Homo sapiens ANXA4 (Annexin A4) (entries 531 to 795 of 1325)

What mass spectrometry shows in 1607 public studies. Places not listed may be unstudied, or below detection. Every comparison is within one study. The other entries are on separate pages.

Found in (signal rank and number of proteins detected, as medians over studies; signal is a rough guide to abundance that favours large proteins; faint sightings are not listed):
  esophageal epithelium | #610 of 2500 (1 study)
  sputum | #460 of 1400 (4 studies, 190 to 670)
  HEK293A cells | #810 of 4400 (1 study)
  LX-2 cells | #1000 of 7300 (2 studies, 950 to 1200)
  Huh7 cells (Homo sapiens with Poliovirus) | #520 of 1800 (1 study)
  MRC-5 cells (Homo sapiens with Simian adenovirus Y25 with Severe acute respiratory syndrome coronavirus 2) | #950 of 5900 (1 study)
  CD4+ CAR-T cells | #890 of 5100 (1 study)
  neuroepithelial stem cells | #710 of 3200 (1 study)
  DKFZ-BT66 cells | #950 of 5700 (1 study)
  HCT116 cells | #900 of 5100 (34 studies, middle half 730 to 1300)
  OMM2.3 cells | #720 of 3300 (1 study)
  GAMG cells | #1100 of 7000 (2 studies, 610 to 1500)
  colon cancer cells | #990 of 6100 (1 study)
  K029A cells | #1000 of 6600 (1 study)
  coronary artery | #380 of 880 (1 study)
  left atrial appendage | #600 of 2200 (1 study)
  sweat | #390 of 920 (2 studies, 380 to 390)
  myoblasts | #660 of 2700 (2 studies, 420 to 900)
  retina | #820 of 4100 (2 studies, 680 to 960)
  seminal vesicle | #550 of 1800 (1 study)
  cardiac microtissue | #740 of 3300 (1 study)
  MDA-MB-436 cells | #520 of 1600 (1 study)
  pluripotent stem cells | #970 of 5600 (1 study)
  HT-1080 cells | #920 of 5000 (5 studies, 560 to 1200)
  ECRF24 cells | #750 of 3300 (1 study)
  MKN45 cells | #640 of 2400 (1 study)
  NCI-H1975 cells | #960 of 5500 (2 studies, 790 to 1100)
  HLE-B3 cells | #890 of 4600 (1 study)
  OCI-AML5 cells | #1000 of 5900 (1 study)
  dental pulp | #390 of 870 (1 study)
  cerebral organoids | #1000 of 5700 (8 studies, middle half 670 to 2000)
  cytotrophoblast progenitor cells | #720 of 2900 (1 study)
  urine | #560 of 1700 (8 studies, middle half 330 to 890)
  saliva | #380 of 830 (2 studies, 260 to 510)
  T24 cells | #890 of 4400 (4 studies, 740 to 1100)
  Ewing sarcoma xenograft tumors (Homo sapiens with Mus musculus) | #1000 of 5600 (1 study)
  CD8+ T cells | #650 of 2400 (4 studies, 360 to 910)
  JSQ-3 cells | #780 of 3300 (1 study)
  OMM2.5 cells | #790 of 3400 (1 study)
  OVCAR-3 cells | #1200 of 7300 (3 studies, 1200 to 3100)
  ML-2 cells | #1100 of 5800 (1 study)
  MV4-11 cells | #1100 of 6300 (6 studies, 920 to 1600)
  DKFZ-BT40 cells | #1000 of 5600 (1 study)
  semen | #370 of 720 (1 study)
  SCC61 cells | #810 of 3300 (1 study)
  T47D cells | #980 of 4800 (7 studies, 620 to 2000)
  Huh7 cells (Homo sapiens with Dengue virus) | #610 of 1800 (1 study)
  anterior lens capsule | #1100 of 5500 (1 study)
  1321N1 cells | #1500 of 11000 (1 study)
  RPE1 cells | #890 of 3800 (4 studies, 500 to 1000)
  RT-112 cells | #730 of 2600 (2 studies, 380 to 1100)
  cultured breast cell line | #1200 of 6900 (1 study)
  cancer cell lines | #1200 of 6900 (2 studies, 1000 to 1400)
  LP-1 cells | #1300 of 8100 (1 study)
  iPSC-derived myoblasts | #1100 of 5700 (1 study)
  SIG-M5 cells | #1100 of 5800 (1 study)
  CaOV3 cells | #1100 of 5000 (1 study)
  ALL-SIL cells | #850 of 3300 (1 study)
  H1688 cells | #690 of 2200 (1 study)
  MCF7 and T47D cells | #1300 of 7400 (1 study)
  menstrual blood-derived mesenchymal stem cells | #530 of 1300 (1 study)
  A375 cells | #1100 of 5800 (15 studies, middle half 780 to 1600)
  drain fluid | #570 of 1500 (1 study)
  HL-60 cells | #1100 of 5400 (3 studies, 520 to 2900)
  H1944 cells | #770 of 2700 (1 study)
  ReN-derived astrocytes | #720 of 2300 (1 study)
  SKM-1 cells | #1200 of 6000 (1 study)
  MRC-5 cells | #890 of 3500 (3 studies, 280 to 1200)
  OPM-2 cells | #1400 of 8100 (1 study)
  SQ20B cells | #860 of 3200 (1 study)
  induced regulatory T cells | #890 of 3500 (1 study)
  embryo | #530 of 1200 (1 study)
  testis | #960 of 3900 (2 studies, 130 to 1800)
  CD8+ CAR-T cells | #1200 of 6400 (1 study)
  olfactory bulb | #850 of 3000 (2 studies, 840 to 860)
  ChiPS4 cells | #960 of 3900 (1 study)
  HGEK-16 gingival keratinocytes (Homo sapiens with Aggregatibacter actinomycetemcomitans) | #890 of 3300 (1 study)
  OCI cells | #830 of 2900 (1 study)
  activated CD4+ T cells | #910 of 3400 (1 study)
  RPMI-8226 cells | #1100 of 4900 (3 studies, 460 to 1300)
  U251 cells | #1100 of 5400 (3 studies, 940 to 1200)
  Flp-In T-REx 293 cells | #1400 of 8300 (1 study)
  MDA-MB-231 cells | #1000 of 4200 (37 studies, middle half 660 to 1300)
  gingival crevicular fluid | #460 of 880 (1 study)
  DAOY cells | #1200 of 5900 (2 studies, 690 to 1800)
  293T cells (Homo sapiens with Severe acute respiratory syndrome coronavirus 2) | #1400 of 7600 (1 study)
  breast cell lines | #780 of 2300 (1 study)
  SCaBER cells | #1200 of 5400 (1 study)
  prostate tumor xenograft | #620 of 1500 (1 study)
  HGEK-16 gingival keratinocytes (Homo sapiens with Aggregatibacter aphrophilus) | #930 of 3300 (1 study)
  MOLM-13 cells | #1200 of 5800 (3 studies, 1000 to 1400)
  PL-21 cells | #1200 of 5700 (1 study)
  perirhinal cortex | #1100 of 4900 (1 study)
  MEG-01 cells | #1400 of 7300 (2 studies, 660 to 2100)
  HGEK-16 gingival keratinocytes (Homo sapiens with Aggregatibacter aphrophilus with Aggregatibacter actinomycetemcomitans) | #940 of 3300 (1 study)
  trophectoderm stem cells | #900 of 3000 (1 study)
  teratoma | #960 of 3400 (1 study)
  CD3+ T cells | #920 of 3100 (1 study)
  SK-N-SH cells | #950 of 3300 (1 study)
  BT40 cells | #1100 of 4600 (1 study)
  frontal cortex | #1200 of 5500 (2 studies, 1000 to 1400)
  OCI-AML2 cells | #1200 of 5200 (2 studies, 1100 to 1300)
  NCI-H838 cells | #940 of 3100 (1 study)
  U2OS cells | #1200 of 4800 (18 studies, middle half 810 to 1500)
  bladder cancer cell lines | #1200 of 4900 (1 study)
  adrenal medulla | #820 of 2400 (1 study)
  HK-2 cells | #1100 of 4600 (2 studies, 680 to 1600)
  Mono-Mac-6 cells | #1300 of 6000 (1 study)
  MDA-MB-231-LM2 cells | #1300 of 5600 (1 study)
  white matter | #1200 of 5200 (2 studies, 680 to 1800)
  feces (microbial community with Homo sapiens) | #490 of 820 (3 studies, 100 to 590)
  PC-3 and PC-3M cells | #880 of 2600 (1 study)
  inner limiting membrane | #440 of 670 (1 study)
  myocardium | #920 of 2800 (1 study)
  RKO cells | #1200 of 4700 (8 studies, middle half 1000 to 1300)
  high-grade glioma | #1000 of 3500 (2 studies, 710 to 1300)
  regulatory T cells | #960 of 3100 (1 study)
  left ventricle | #1200 of 5000 (5 studies, 720 to 2000)
  LN-229 cells | #770 of 2000 (2 studies, 280 to 1300)
  T cells | #1100 of 3700 (7 studies, 350 to 1300)
  OV231 cells | #1500 of 7200 (1 study)
  A1847 cells | #1200 of 4400 (1 study)
  oral squamous cell carcinoma tissue | #720 of 1700 (1 study)
  hematopoietic stem cells | #1000 of 3500 (1 study)
  Merkel cell carcinoma xenograft tumor (Homo sapiens with Mus musculus) | #1800 of 11000 (1 study)
  CD4+ T cells | #1300 of 5200 (4 studies, 770 to 2600)
  pheochromocytoma cells | #1000 of 3600 (1 study)
  HMy2.C1R cells | #1500 of 7700 (1 study)
  interventricular septum | #1300 of 5400 (1 study)
  BEAS-2B cells | #890 of 2500 (3 studies, 580 to 1300)
  bronchoalveolar lavage fluid (Homo sapiens with Severe acute respiratory syndrome coronavirus 2) | #480 of 720 (1 study)
  brain | #1200 of 4500 (4 studies, 860 to 2300)
  HGEK-16 gingival keratinocytes | #990 of 3100 (1 study)
  MOLT-4 cells | #1300 of 5600 (2 studies, 1100 to 1500)
  ERα-CALUX cells | #1200 of 4700 (1 study)
  bone marrow plasma cells | #1300 of 4900 (2 studies, 720 to 1800)
  SiHa cells (Homo sapiens with Human papillomavirus type 16) | #1100 of 3900 (1 study)
  brainstem | #1200 of 4000 (1 study)
  HSB-2 cells | #1100 of 3300 (1 study)
  cardiac organoids | #1300 of 5200 (2 studies, 1200 to 1500)
  iPSC-derived cardiomyocytes | #1400 of 6000 (7 studies, 860 to 5100)
  SK-N-SH cells (Homo sapiens with West Nile virus) | #1000 of 3200 (1 study)
  2102Ep cells | #1100 of 3200 (1 study)
  sensorimotor cortex | #1100 of 3200 (1 study)
  left ventricle myocardium | #980 of 2700 (3 studies, 460 to 1000)
  middle temporal gyrus | #1100 of 3200 (1 study)
  skeletal muscle | #940 of 2400 (12 studies, middle half 860 to 1200)
  RH36 cells | #1200 of 4300 (1 study)
  MCF7-TR cells | #1100 of 3100 (1 study)
  granulosa cells | #1200 of 4000 (4 studies, 1100 to 1900)
  NB4 cells | #1300 of 4900 (2 studies, 840 to 1800)
  SiHa cells | #730 of 1400 (1 study)
  trophectoderm-like cells | #1800 of 8600 (1 study)
  medulloblastoma | #1700 of 7700 (2 studies, 1200 to 2200)
  CHLA-266 cells | #1000 of 2700 (1 study)
  LM3 cells | #1400 of 5300 (1 study)
  skeletal muscle fibers | #880 of 2000 (6 studies, 560 to 1300)
  naive pluripotent stem cells | #1300 of 4300 (1 study)
  OCI-AML3 cells | #1300 of 4300 (3 studies, 1000 to 1400)
  municipal wastewater influent (microbial community with Homo sapiens) | #1900 of 9000 (1 study)
  LNCaP cells | #1300 of 4000 (7 studies, 760 to 2200)
  MM6 cells | #1500 of 5900 (1 study)
  AC16 cells (Homo sapiens with Severe acute respiratory syndrome coronavirus 2) | #1300 of 4400 (1 study)
  hTERT-BJ-5ta fibroblasts | #980 of 2300 (1 study)
  LPS141 cells | #1700 of 6600 (1 study)
  NIH:OVCAR-3 cells | #1400 of 4900 (1 study)
  entorhinal cortex | #1400 of 4800 (1 study)
  heart | #1100 of 2800 (5 studies, 440 to 1300)
  VCaP cells | #1600 of 6300 (2 studies, 1400 to 1800)
  JJN-3 cells | #1900 of 8400 (1 study)
  platelets | #1200 of 3300 (6 studies, 720 to 1400)
  HAP1 cells | #1800 of 7100 (11 studies, middle half 1600 to 2000)
  glioma stem cells | #1800 of 7000 (3 studies, 830 to 2100)
  KBM-7 cells | #1800 of 7500 (1 study)
  Huh7 xenograft tumor (Homo sapiens with Mus musculus) | #1400 of 4400 (1 study)
  BPH1 cells | #840 of 1600 (1 study)
  SK-N-SH cells (Homo sapiens with Japanese encephalitis virus) | #1200 of 3200 (1 study)
  dermal lymphatic endothelial cells | #1500 of 4600 (1 study)
  mammary epithelial and breast cancer cell lines | #1400 of 4300 (1 study)
  upper respiratory tract swabs (Homo sapiens with Severe acute respiratory syndrome coronavirus 2) | #740 of 1200 (1 study)
  SaOS-2 cells | #1600 of 5400 (2 studies, 360 to 2800)
  EOL-1 cells | #1700 of 5900 (1 study)
  SK-MEL-239 cells | #1500 of 4700 (1 study)
  MOLT-16 cells | #1300 of 3400 (1 study)
  MM.1S cells | #1600 of 5600 (8 studies, middle half 1200 to 2000)
  MelJuSo cells | #1600 of 5000 (2 studies, 1200 to 1900)
  PLB-985 cells | #1700 of 5900 (1 study)
  HCT-15 cells | #1700 of 5900 (2 studies, 1500 to 1900)
  EBC-1 cells | #1900 of 7100 (1 study)
  SEM cells | #2000 of 8100 (1 study)
  MNT-1 cells | #1700 of 5800 (2 studies, 1300 to 2100)
  HEK293 cells | #1700 of 6100 (41 studies, middle half 1200 to 2600)
  hippocampus | #1500 of 4200 (3 studies, 1000 to 1500)
  QBI-293 cells | #1900 of 7000 (1 study)
  HMC3 cells | #2000 of 8100 (2 studies, 1700 to 2300)
  prefrontal cortex | #920 of 1600 (3 studies, 830 to 1700)
  Ewing sarcoma cells | #1900 of 7300 (1 study)
  293T cells | #1700 of 5400 (2 studies, 1400 to 2000)
  SK-MEL-147 cells | #2000 of 8000 (1 study)
  right ventricle myocardium | #1200 of 2600 (1 study)
  BxPC-3 cells | #1400 of 3300 (3 studies, 500 to 1400)
  HEL cells | #1700 of 5500 (1 study)
  trophoblast stem cells | #1700 of 5200 (2 studies, 1300 to 2100)
  soleus muscle | #1600 of 4700 (2 studies, 980 to 2200)
  Kasumi-1 cells | #1700 of 5200 (2 studies, 1600 to 1800)
  SeAx cells | #1400 of 3500 (1 study)
  dermal interstitial fluid | #860 of 1300 (1 study)
  AC16 cells | #1900 of 6500 (2 studies, 1800 to 2000)
  D283 Med cells | #2400 of 9600 (1 study)
  AMO-1 cells | #1700 of 5300 (1 study)
  SNU-423 cells | #2000 of 6600 (1 study)
  HEL92.1.7 cells | #1800 of 5800 (1 study)
  ES-2 cells | #1700 of 4800 (1 study)
  H1975 cells | #1300 of 3000 (1 study)
  heart left ventricle | #1400 of 3100 (5 studies, 770 to 1600)
  substantia nigra | #1700 of 5000 (2 studies, 1400 to 2100)
  WM-266-4 cells | #1200 of 2500 (1 study)
  BLM cells | #2200 of 7700 (1 study)
  C-28/I2 cells | #1500 of 3800 (1 study)
  hESC-derived organoids | #2100 of 7200 (1 study)
  medulloblastoma tumor | #2300 of 8300 (1 study)
  KMS-34 cells | #1700 of 4700 (1 study)
  PeTa cells | #1500 of 3700 (1 study)
  H460 cells | #2000 of 6500 (1 study)
  induced hepatocytes | #1900 of 5900 (1 study)
  LGG275 astrocytoma cells | #1900 of 5300 (1 study)
  OVCAR-8 cells | #2000 of 6000 (3 studies, 1300 to 2100)
  RC-K8 cells | #2300 of 7800 (1 study)
  type 2 skeletal muscle fibers | #1100 of 1900 (1 study)
  N/TERT-1 keratinocytes | #2200 of 6900 (1 study)
  stem cell-derived cardiomyocyte aggregates | #1700 of 4000 (1 study)
  SCC-25 cells | #1500 of 3300 (1 study)
  conventional CD4+ T cells | #1400 of 3000 (1 study)
  SH-SY5Y cells | #2300 of 7500 (13 studies, middle half 1400 to 2500)
  SK-MEL-2 cells | #2200 of 6600 (1 study)
  brain organoids (Homo sapiens with Oropouche virus) | #1900 of 5200 (1 study)
  A375R cells | #2000 of 5600 (1 study)
  A2780 cells | #2100 of 6100 (4 studies, 710 to 2800)
  cortical organoids | #1900 of 4800 (3 studies, 1200 to 2100)
  mammary xenograft tumor (Homo sapiens with Mus musculus) | #2500 of 8100 (1 study)
  naive T cells | #2000 of 5400 (1 study)
  imBMEP-A cells | #1600 of 3500 (1 study)
  iPSC-derived midbrain dopaminergic neurons | #2300 of 6800 (2 studies, 1300 to 3300)
  low-grade serous ovarian cancer cells | #1600 of 3400 (1 study)
  Mast97 cells | #2600 of 8700 (1 study)
  HEK293 Flp-In cells | #2500 of 8400 (1 study)
  Jurkat cells | #2300 of 6800 (11 studies, middle half 1900 to 3000)
  1BR3-hTERT cells | #2400 of 7400 (1 study)
  neuroblastoma cells | #1400 of 2300 (2 studies, 260 to 2400)
  T-ALL cells | #2400 of 7500 (1 study)
  HEK293T cells | #2100 of 5600 (36 studies, middle half 1900 to 2900)
  cerebral cortex | #2100 of 5500 (4 studies, 960 to 4200)
  PEO1 cells | #2300 of 6300 (1 study)
  CCRF-CEM cells | #1700 of 3600 (1 study)
  KCNR cells | #2700 of 8700 (1 study)
  dentate gyrus | #2000 of 4900 (1 study)
  LOUCY cells | #1800 of 3600 (1 study)
  UM-UC-3 cells | #1900 of 4100 (2 studies, 1600 to 2200)
  triple-negative breast cancer cells | #1400 of 2300 (1 study)
  K562 cells | #2400 of 6500 (18 studies, middle half 1600 to 3100)
  type 1 skeletal muscle fibers | #1300 of 1900 (1 study)
  RS4;11 cells | #2300 of 5800 (1 study)
  glioblastoma stem cells | #1800 of 3400 (1 study)
  epithelial cells | #1600 of 2900 (1 study)
  embryoid bodies | #3000 of 9500 (1 study)